Title: Metabolites identified in serum of wild-type C57BL/6N mice

Blood serum was taken by cardiac puncture from wild-type littermates in a study of mice lacking bile acid-CoA:amino acid N-acyltransferase (BAAT), the liver enzyme that links bile acids to taurine or glycine. Animals were sampled after weaning (3 weeks) or as young adults (8 weeks). Compounds were identified by matching fragment spectra from untargeted reverse-phase LC-MS/MS in positive mode against public libraries.

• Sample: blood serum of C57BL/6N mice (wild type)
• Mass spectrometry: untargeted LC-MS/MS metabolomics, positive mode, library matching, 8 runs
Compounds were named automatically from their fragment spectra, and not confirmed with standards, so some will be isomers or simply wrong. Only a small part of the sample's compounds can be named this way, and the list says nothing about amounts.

name,runs identified in
Tryptophan,8/8
Kynurenine,7/8
N-Acetyltryptophan,7/8
Glu-Tyr,6/8
Cholic acid,4/8
gamma-Glutamylmethionine,4/8
Pantothenic acid,4/8
Riboflavin,4/8
N-Acetylphenylalanine,2/8

Tryptophan and its kynurenine-pathway product kynurenine were matched in nearly every animal, together with N-acetylated amino acids. Cholic acid, a primary bile acid in mice, was matched in four runs.